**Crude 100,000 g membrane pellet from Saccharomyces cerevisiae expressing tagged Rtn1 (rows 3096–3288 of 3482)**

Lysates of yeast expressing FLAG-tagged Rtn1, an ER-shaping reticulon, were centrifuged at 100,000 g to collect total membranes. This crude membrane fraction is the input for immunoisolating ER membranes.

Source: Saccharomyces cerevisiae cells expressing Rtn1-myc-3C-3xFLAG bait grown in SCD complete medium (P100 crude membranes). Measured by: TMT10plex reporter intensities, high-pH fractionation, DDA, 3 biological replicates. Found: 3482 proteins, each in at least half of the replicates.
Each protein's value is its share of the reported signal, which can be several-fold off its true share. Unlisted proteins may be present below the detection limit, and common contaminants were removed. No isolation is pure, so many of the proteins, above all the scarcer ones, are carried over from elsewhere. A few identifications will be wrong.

3096. TOS4 (Protein TOS4) [Q06266] | 27 ppm
3097. FMP40 (Protein adenylyltransferase SelO, mitochondrial) [Q08968] | 27 ppm
3098. YDL144C (Uncharacterized protein YDL144C) [Q07589] | 27 ppm
3099. HTD2 (Hydroxyacyl-thioester dehydratase type 2, mitochondrial) [P38790] | 27 ppm
3100. SWI5 (Transcriptional factor SWI5) [P08153] | 27 ppm
3101. TAF3 (Transcription initiation factor TFIID subunit 3) [Q12297] | 26 ppm
3102. BAS1 (Myb-like DNA-binding protein BAS1) [P22035] | 26 ppm
3103. ERG12 (Mevalonate kinase) [P07277] | 26 ppm
3104. DRN1 (CWF19-like protein DRN1) [P53255] | 26 ppm
3105. RCR1 (Protein RCR1) [P38212] | 26 ppm
3106. NBP1 (NAP1-binding protein) [P52919] | 26 ppm
3107. YPC1 (Alkaline ceramidase YPC1) [P38298] | 26 ppm
3108. CTF4 (DNA polymerase alpha-binding protein) [Q01454] | 26 ppm
3109. JNM1 (Nuclear migration protein JNM1) [P36224] | 26 ppm
3110. GID8 (GID complex subunit 8) [P40208] | 26 ppm
3111. TRS65 (Trafficking protein particle complex II-specific subunit 65) [P32893] | 26 ppm
3112. MNT2 (Alpha-1,3-mannosyltransferase MNT2) [P53059] | 26 ppm
3113. AVT7 (Vacuolar amino acid transporter 7) [P40501] | 26 ppm
3114. CWC2 (Pre-mRNA-splicing factor CWC2) [Q12046] | 26 ppm
3115. MIG2 (Regulatory protein MIG2) [P53035] | 26 ppm
3116. PEX6 (Peroxisomal ATPase PEX6) [P33760] | 26 ppm
3117. PBP2 (PAB1-binding protein 2) [P38151] | 25 ppm
3118. YGL114W (Putative oligopeptide transporter YGL114W) [P53134] | 25 ppm
3119. SPC72 (Gamma tubulin complex adapter SPC72) [P39723] | 25 ppm
3120. NSE1 (Non-structural maintenance of chromosomes element 1) [Q07913] | 25 ppm
3121. BRR6 (Nucleus export protein BRR6) [P53062] | 25 ppm
3122. MUD1 (U1 small nuclear ribonucleoprotein A) [P32605] | 25 ppm
3123. LEA1 (U2 small nuclear ribonucleoprotein A') [Q08963] | 25 ppm
3124. DPB2 (DNA polymerase epsilon subunit B) [P24482] | 25 ppm
3125. ALK2 (Serine/threonine-protein kinase Haspin homolog ALK2) [P32789] | 25 ppm
3126. ALY1 (Arrestin-related trafficking adapter 6) [P36117] | 25 ppm
3127. HYM1 (Protein HYM1) [P32464] | 25 ppm
3128. YGR126W (Uncharacterized protein YGR126W) [P53274] | 25 ppm
3129. SRB5 (Mediator of RNA polymerase II transcription subunit 18) [P32585] | 25 ppm
3130. GEP4 (Phosphatidylglycerophosphatase GEP4, mitochondrial) [P38812] | 25 ppm
3131. TRM5 (tRNA (guanine(37)-N(1))-methyltransferase) [P38793] | 25 ppm
3132. KAE1 (tRNA N6-adenosine threonylcarbamoyltransferase) [P36132] | 25 ppm
3133. PLP1 (Phosducin-like protein 1) [Q04004] | 25 ppm
3134. SKO1 (CRE-binding bZIP protein SKO1) [Q02100] | 25 ppm
3135. HIR1 (Protein HIR1) [P32479] | 25 ppm
3136. GPI8 (GPI-anchor transamidase) [P49018] | 24 ppm
3137. BCK2 (Protein BCK2) [P33306] | 24 ppm
3138. NMA2 (Nicotinamide/nicotinic acid mononucleotide adenylyltransferase 2) [P53204] | 24 ppm
3139. MAD3 (Spindle assembly checkpoint component MAD3) [P47074] | 24 ppm
3140. SEI1 (Seipin) [Q06058] | 24 ppm
3141. BRR1 (Pre-mRNA-splicing factor BRR1) [Q99177] | 24 ppm
3142. TDA9 (Probable transcription factor TDA9) [Q04545] | 24 ppm
3143. YMR31 (Alpha-ketoglutarate dehydrogenase subunit 4, mitochondrial) [P19955] | 24 ppm
3144. APC4 (Anaphase-promoting complex subunit 4) [Q04601] | 24 ppm
3145. GRX4 (Monothiol glutaredoxin-4) [P32642] | 24 ppm
3146. CHO1 (CDP-diacylglycerol--serine O-phosphatidyltransferase) [P08456] | 24 ppm
3147. SMM1 (tRNA-dihydrouridine(20) synthase [NAD(P)+]) [P53720] | 24 ppm
3148. EAF5 (Chromatin modification-related protein EAF5) [P39995] | 24 ppm
3149. SPC25 (Kinetochore protein SPC25) [P40014] | 24 ppm
3150. CHA4 (Activatory protein CHA4) [P43634] | 24 ppm
3151. ICP55 (Intermediate cleaving peptidase 55) [P40051] | 24 ppm
3152. ATG19 (Autophagy-related protein 19) [P35193] | 24 ppm
3153. YGL185C (Putative 2-hydroxyacid dehydrogenase YGL185C) [P53100] | 24 ppm
3154. HXT4 (Low-affinity glucose transporter HXT4) [P32467] | 24 ppm
3155. FMT1 (Methionyl-tRNA formyltransferase, mitochondrial) [P32785] | 24 ppm
3156. YER137C (Uncharacterized protein YEL137C) [P40083] | 24 ppm
3157. DAD3 (DASH complex subunit DAD3) [P69850] | 24 ppm
3158. MET31 (Transcriptional regulator MET31) [Q03081] | 24 ppm
3159. PNP1 (Purine nucleoside phosphorylase) [Q05788] | 24 ppm
3160. PPH3 (Serine/threonine-protein phosphatase 4 catalytic subunit) [P32345] | 24 ppm
3161. SAY1 (Steryl acetyl hydrolase 1) [P53324] | 23 ppm
3162. AIR2 (Protein AIR2) [Q12476] | 23 ppm
3163. ERS1 (Cystine transporter) [P17261] | 23 ppm
3164. DIG2 (Down-regulator of invasive growth 2) [Q03373] | 23 ppm
3165. HO (Homothallic switching endonuclease) [P09932] | 23 ppm
3166. TPT1 (tRNA 2'-phosphotransferase) [Q12272] | 23 ppm
3167. YIL161W (Uncharacterized protein YIL161W) [P40449] | 23 ppm
3168. STR2 (Cystathionine gamma-synthase) [P47164] | 23 ppm
3169. FDO1 (Protein FDO1) [P40214] | 23 ppm
3170. MAC1 (Metal-binding activator 1) [P35192] | 23 ppm
3171. YNL208W (Uncharacterized protein YNL208W) [P40159] | 23 ppm
3172. SHE1 (Mitotic spindle-associated protein SHE1) [P38200] | 23 ppm
3173. BUD17 (Putative pyridoxal kinase BUD17) [P53727] | 23 ppm
3174. PNT1 (Pentamidine resistance factor, mitochondrial) [P38969] | 23 ppm
3175. UIP5 (Protein UIP5) [P36137] | 23 ppm
3176. VBA1 (Vacuolar basic amino acid transporter 1) [Q04301] | 23 ppm
3177. YER152C (Uncharacterized protein YER152C) [P10356] | 23 ppm
3178. STE11 (Serine/threonine-protein kinase STE11) [P23561] | 23 ppm
3179. SFP1 (Transcription factor SFP1) [P32432] | 23 ppm
3180. SND1 (SRP-independent targeting protein 1) [Q04007] | 23 ppm
3181. AIM17 (Probable oxidoreductase AIM17) [P23180] | 23 ppm
3182. NTG1 (Endonuclease III homolog 1) [P31378] | 23 ppm
3183. ELM1 (Serine/threonine-protein kinase ELM1) [P32801] | 23 ppm
3184. YLR352W (F-box protein YLR352W) [Q06479] | 22 ppm
3185. FUB1 (Silencing boundary-establishment protein FUB1) [P25659] | 22 ppm
3186. AIM19 (Altered inheritance of mitochondria protein 19, mitochondrial) [P40502] | 22 ppm
3187. RPA14 (DNA-directed RNA polymerase I subunit RPA14) [P50106] | 22 ppm
3188. SCW11 (Probable family 17 glucosidase SCW11) [P53189] | 22 ppm
3189. TDA7 (Topoisomerase I damage affected protein 7) [P53882] | 22 ppm
3190. BPL1 (Biotin--protein ligase) [P48445] | 22 ppm
3191. ABZ1 (Aminodeoxychorismate synthase) [P37254] | 22 ppm
3192. YPL109C (ABC1 family protein YPL109C, mitochondrial) [Q02981] | 22 ppm
3193. JAC1 (J-type co-chaperone JAC1, mitochondrial) [P53193] | 22 ppm
3194. JJJ2 (J protein JJJ2) [P46997] | 22 ppm
3195. FOX2 (Peroxisomal hydratase-dehydrogenase-epimerase) [Q02207] | 22 ppm
3196. PGD1 (Mediator of RNA polymerase II transcription subunit 3) [P40356] | 22 ppm
3197. UBR2 (E3 ubiquitin-protein ligase UBR2) [Q07963] | 22 ppm
3198. HEM3 (Porphobilinogen deaminase) [P28789] | 22 ppm
3199. ARP6 (Actin-like protein ARP6) [Q12509] | 22 ppm
3200. HOF1 (Cytokinesis protein 2) [Q05080] | 22 ppm
3201. VID22 (Vacuolar import and degradation protein 22) [Q05934] | 22 ppm
3202. MDJ2 (Mitochondrial DnaJ homolog 2) [P42834] | 22 ppm
3203. TOA2 (Transcription initiation factor IIA subunit 2) [P32774] | 22 ppm
3204. CNB1 (Calcineurin subunit B) [P25296] | 22 ppm
3205. CAK1 (Serine/threonine-protein kinase CAK1) [P43568] | 22 ppm
3206. PET117 (Protein PET117, mitochondrial) [Q02771] | 22 ppm
3207. FIN1 (Filament protein FIN1) [Q03898] | 22 ppm
3208. YNR048W (Phospholipid-transporting ATPase accessory subunit CRF1) [P53740] | 22 ppm
3209. HSK3 (DASH complex subunit HSK3) [P69852] | 22 ppm
3210. YDR338C (Uncharacterized transporter YDR338C) [Q05497] | 22 ppm
3211. RAD30 (DNA polymerase eta) [Q04049] | 22 ppm
3212. ATG36 (Autophagy-related protein 36) [P46983] | 22 ppm
3213. RCR2 (Protein RCR2) [Q03446] | 21 ppm
3214. DFR1 (Dihydrofolate reductase) [P07807] | 21 ppm
3215. POP8 (Ribonucleases P/MRP protein subunit POP8) [P38208] | 21 ppm
3216. DAP1 (Damage response protein 1) [Q12091] | 21 ppm
3217. AFI1 (ARF3-interacting protein 1) [Q99222] | 21 ppm
3218. RTP1 (RNA polymerase II assembly factor RTP1) [Q12751] | 21 ppm
3219. ICS2 (Increased copper sensitivity protein 2) [P38284] | 21 ppm
3220. LCD1 (DNA damage checkpoint protein LCD1) [Q04377] | 21 ppm
3221. BET4 (Geranylgeranyl transferase type-2 subunit alpha) [Q00618] | 21 ppm
3222. YBR255C-A (Uncharacterized protein YBR255C-A) [Q3E776] | 21 ppm
3223. TRM2 (tRNA (uracil(54)-C(5))-methyltransferase) [P33753] | 21 ppm
3224. YLR363W-A (Uncharacterized protein YLR363W-A) [Q3E747] | 21 ppm
3225. HMS2 (Probable transcription factor HMS2) [P47175] | 21 ppm
3226. YEH1 (Sterol esterase 1) [Q07804] | 21 ppm
3227. APE4 (Aspartyl aminopeptidase 4) [P38821] | 21 ppm
3228. YGK3 (Glycogen synthase kinase-3 homolog YGK3) [Q12222] | 21 ppm
3229. MKK1 (MAP kinase kinase MKK1/SSP32) [P32490] | 21 ppm
3230. UIP3 (ULP1-interacting protein 3) [P39547] | 21 ppm
3231. YML037C (Uncharacterized protein YML037C) [Q03703] | 21 ppm
3232. GRC3 (Polynucleotide 5'-hydroxyl-kinase GRC3) [Q07845] | 21 ppm
3233. PEX27 (Peroxisomal membrane protein PEX27) [Q08580] | 21 ppm
3234. MRE11 (Double-strand break repair protein MRE11) [P32829] | 21 ppm
3235. MED11 (Mediator of RNA polymerase II transcription subunit 11) [Q99278] | 21 ppm
3236. HEM12 (Uroporphyrinogen decarboxylase) [P32347] | 21 ppm
3237. TAF8 (Transcription initiation factor TFIID subunit 8) [Q03750] | 21 ppm
3238. DOG2 (2-deoxyglucose-6-phosphate phosphatase 2) [P38773] | 21 ppm
3239. IGO2 (mRNA stability protein IGO2) [Q9P305] | 21 ppm
3240. WWM1 (WW domain-containing protein WWM1) [P43582] | 20 ppm
3241. MDM35 (Mitochondrial distribution and morphology protein 35) [O60200] | 20 ppm
3242. WSC4 (Cell wall integrity and stress response component 4) [P38739] | 20 ppm
3243. RIM101 (pH-response transcription factor pacC/RIM101) [P33400] | 20 ppm
3244. SWC5 (SWR1-complex protein 5) [P38326] | 20 ppm
3245. OCA4 (Protein OCA4) [P25366] | 20 ppm
3246. CDC5 (Cell cycle serine/threonine-protein kinase CDC5/MSD2) [P32562] | 20 ppm
3247. VID28 (GID complex subunit 5) [P40547] | 20 ppm
3248. SUV3 (ATP-dependent RNA helicase SUV3, mitochondrial) [P32580] | 20 ppm
3249. GPI2 (Phosphatidylinositol N-acetylglucosaminyltransferase GPI2 subunit) [P46961] | 20 ppm
3250. SDH8 (Succinate dehydrogenase assembly factor 4, mitochondrial) [P38345] | 20 ppm
3251. CWC25 (Pre-mRNA-splicing factor CWC25) [P53854] | 20 ppm
3252. YLR173W (Putative uncharacterized protein YLR173W) [Q06247] | 20 ppm
3253. SNG1 (Nitrosoguanidine resistance protein SNG1) [P46950] | 20 ppm
3254. ISU1 (Iron sulfur cluster assembly protein 1, mitochondrial) [Q03020] | 20 ppm
3255. URN1 (Pre-mRNA-splicing factor URN1) [Q06525] | 20 ppm
3256. ADD66 (Proteasome assembly chaperone 2) [P36040] | 20 ppm
3257. RPN14 (26S proteasome regulatory subunit RPN14) [P53196] | 20 ppm
3258. HST2 (NAD-dependent protein deacetylase HST2) [P53686] | 20 ppm
3259. MED6 (Mediator of RNA polymerase II transcription subunit 6) [P38782] | 20 ppm
3260. YDL073W (UPF0592 protein YDL073W) [Q07454] | 19 ppm
3261. ASF1 (Histone chaperone ASF1) [P32447] | 19 ppm
3262. SBE2 (Protein SBE2) [P42223] | 19 ppm
3263. CUE4 (CUE domain-containing protein CUE4) [Q04201] | 19 ppm
3264. GYP8 (GTPase-activating protein GYP8) [P43570] | 19 ppm
3265. YOR289W (Uncharacterized protein YOR289W) [Q12012] | 19 ppm
3266. SNA4 (Protein SNA4) [Q07549] | 19 ppm
3267. RTC1 (Restriction of telomere capping protein 1) [Q08281] | 19 ppm
3268. INM2 (Inositol monophosphatase 2) [Q05533] | 19 ppm
3269. MHT1 (Homocysteine S-methyltransferase 1) [Q12525] | 19 ppm
3270. GPI14 (GPI mannosyltransferase 1) [P47088] | 19 ppm
3271. PSF1 (DNA replication complex GINS protein PSF1) [Q12488] | 19 ppm
3272. MCH1 (Probable transporter MCH1) [Q07376] | 19 ppm
3273. PAC10 (Prefoldin subunit 3) [P48363] | 19 ppm
3274. NNF1 (Kinetochore-associated protein NNF1) [P47149] | 19 ppm
3275. DBF4 (DDK kinase regulatory subunit DBF4) [P32325] | 19 ppm
3276. MCT1 (Malonyl CoA-acyl carrier protein transacylase, mitochondrial) [Q12283] | 19 ppm
3277. COG2 (Conserved oligomeric Golgi complex subunit 2) [P53271] | 19 ppm
3278. BUR6 (Negative cofactor 2 complex subunit alpha) [P40096] | 19 ppm
3279. RAF1 (Trans-acting factor D) [Q06891] | 19 ppm
3280. ORC5 (Origin recognition complex subunit 5) [P50874] | 19 ppm
3281. NQM1 (Transaldolase NQM1) [P53228] | 18 ppm
3282. NDE2 (External NADH-ubiquinone oxidoreductase 2, mitochondrial) [Q07500] | 18 ppm
3283. CCM1 (Mitochondrial 15S rRNA processing factor CCM1) [P48237] | 18 ppm
3284. YER010C (4-hydroxy-4-methyl-2-oxoglutarate aldolase) [P40011] | 18 ppm
3285. OPI10 (Protein OPI10) [Q08202] | 18 ppm
3286. BUB3 (Spindle assembly checkpoint protein BUB3) [P26449] | 18 ppm
3287. MPO1 (2-hydroxy-palmitic acid dioxygenase MPO1) [P25338] | 18 ppm
3288. YPL067C (Uncharacterized protein YPL067C) [Q02754] | 18 ppm